## Akkermansia muciniphila secA, Protein translocase subunit SecA

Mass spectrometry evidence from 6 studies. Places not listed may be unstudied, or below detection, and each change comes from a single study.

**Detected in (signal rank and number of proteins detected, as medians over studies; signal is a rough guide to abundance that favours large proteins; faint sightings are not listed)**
• cultured cells: #56 of 1400 (4 studies, 18 to 170)
• feces (Mus musculus with Bacteroides caecimuris with Akkermansia muciniphila): #2000 of 3900 (1 study)

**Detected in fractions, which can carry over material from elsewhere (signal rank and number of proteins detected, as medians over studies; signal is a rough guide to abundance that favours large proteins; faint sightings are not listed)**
• cultured cells, extracellular vesicles: #44 of 1200 (1 study)
• cultured cells, EV-free supernatant: #270 of 1000 (1 study)

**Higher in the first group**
• added Akkermansia muciniphila vs Bacteroides caecimuris alone, in control mice [feces of gnotobiotic mice colonized with Bacteroides caecimuris]: quantified only in wild type, +Akkermansia (n=6)
• added Akkermansia muciniphila vs Bacteroides caecimuris alone, in Hsp60-deleted mice [feces of gnotobiotic mice colonized with Bacteroides caecimuris]: quantified only in Hsp60 deletion, +Akkermansia (n=6)

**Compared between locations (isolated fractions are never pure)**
• extracellular vesicles vs EV-free supernatant [secreted fractions of Akkermansia muciniphila culture medium]: 3.1x higher (n=3)